Title: RAC1 Ras-related C3 botulinum toxin substrate 1 in Canis lupus

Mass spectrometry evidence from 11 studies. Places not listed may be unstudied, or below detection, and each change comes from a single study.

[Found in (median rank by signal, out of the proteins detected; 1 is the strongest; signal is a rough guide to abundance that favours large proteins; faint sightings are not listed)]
MDCK cells: no. 150 of 740 (1 study)
MDCK cells (Canis lupus familiaris with Influenza A virus): no. 200 of 1300 (1 study)
SI-6 cells (Canis lupus familiaris with Influenza A virus): no. 230 of 1300 (1 study)
cerebrospinal fluid: no. 260 of 1000 (1 study)
mammary tumor: no. 920 of 2000 (1 study)

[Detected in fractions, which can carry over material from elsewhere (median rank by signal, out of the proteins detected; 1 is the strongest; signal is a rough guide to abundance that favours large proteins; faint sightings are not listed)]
dog uterine stromal cells, extracellular vesicles: no. 130 of 2200 (1 study)
MDCK cells, extracellular vesicles: no. 130 of 680 (2 studies, 100 to 170)
cerebrospinal fluid, depleted of abundant proteins: no. 230 of 1100 (1 study)
proximal colon, mucus: no. 580 of 3200 (1 study)
duodenum, mucus: no. 620 of 3300 (1 study)
jejunum, mucus: no. 690 of 3500 (1 study)
distal colon, mucus: no. 740 of 3600 (1 study)
cecum, mucus: no. 750 of 2700 (1 study)
ileum, mucus: no. 830 of 3100 (1 study)

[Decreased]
conditioned medium of bone marrow-derived mesenchymal stem cells from a healthy adult dog; 48 h vs 14 h conditioning: 2.4× (n=3, technical repeats)

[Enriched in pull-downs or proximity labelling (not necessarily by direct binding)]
anti-GFP pull-downs from MDCK-C7 cells expressing tagged human claudins or GFP; claudin 15 pull-down vs GFP alone: 2.8× (n=4)
anti-GFP pull-downs from MDCK-C7 cells expressing tagged human claudins or GFP; claudin 18.1 pull-down vs GFP alone: 2.8× (n=4)
anti-GFP pull-downs from MDCK-C7 cells expressing tagged human claudins or GFP; claudin 18.2 pull-down vs GFP alone: 2.8× (n=4)
streptavidin pull-downs of APEX2 proximity-labelled proteins from MDCK-II cells; Pals1-APEX2-EGFP (0 min) vs NES-APEX2 control: 2.9× (n=4)